## PG 44:9

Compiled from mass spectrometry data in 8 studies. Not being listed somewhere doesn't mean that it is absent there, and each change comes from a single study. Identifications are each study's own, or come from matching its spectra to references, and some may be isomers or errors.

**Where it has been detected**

  GSC 8-11 cells (Homo sapiens); 1 study
  prostate (Homo sapiens); 1 study
  dorsal root ganglion (Mus musculus); 1 study
  sciatic nerve (Mus musculus); 1 study
  liver (Mus musculus); 1 study
  kidney (Mus musculus); 1 study
  Neuro2A cells (Mus musculus); 1 study
  distal colon (Rattus norvegicus); 1 study
  colon (Rattus norvegicus); 1 study
  intestinal neoplasm (Rattus norvegicus); 1 study

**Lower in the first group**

  fish oil vs control [colon of rats]: 2.4x (n=3)
  fish oil vs no fish oil, without tumor [distal colon of rats]: 2.9x (n=3)
  fish oil vs no fish oil, with tumor [distal colon of rats]: 6.6x (n=3)